# F2E2F1 (Predicted protein), Hordeum vulgare

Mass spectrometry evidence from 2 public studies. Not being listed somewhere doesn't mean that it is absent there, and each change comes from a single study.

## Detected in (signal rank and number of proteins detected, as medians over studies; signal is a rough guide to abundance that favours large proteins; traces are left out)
  root — no. 750 of 1900 (1 study)
  shoot — no. 940 of 1800 (1 study)
  root tip — no. 1500 of 3900 (1 study)

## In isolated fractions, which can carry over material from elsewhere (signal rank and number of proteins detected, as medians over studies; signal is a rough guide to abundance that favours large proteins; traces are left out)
  root tip, chromosome-depleted fraction — no. 1200 of 4200 (1 study)